# IPO4, Importin 4 in Chlorocebus sabaeus [A0A0D9RTZ7]

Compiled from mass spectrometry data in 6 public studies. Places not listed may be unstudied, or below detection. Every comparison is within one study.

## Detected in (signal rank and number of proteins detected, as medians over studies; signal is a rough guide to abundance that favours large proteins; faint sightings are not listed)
- COS-7 cells | no. 930 of 7900 (1 study)
- Vero E6 cells (Chlorocebus sabaeus with Severe acute respiratory syndrome coronavirus 2) | no. 1600 of 3000 (4 studies, 380 to 2500)
- Vero E6 cells | no. 2400 of 6100 (1 study)

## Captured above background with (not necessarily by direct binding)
- anti-GFP pull-downs from transfected COS7 cells; GFP-Rac1 Q61L pull-down vs GFP alone: quantified only in Rac1 Q61L (n=3)
- anti-GFP pull-downs from transfected COS7 cells; GFP-Rac1 P29S/Q61L pull-down vs GFP alone: quantified only in Rac1 P29S/Q61L (n=3)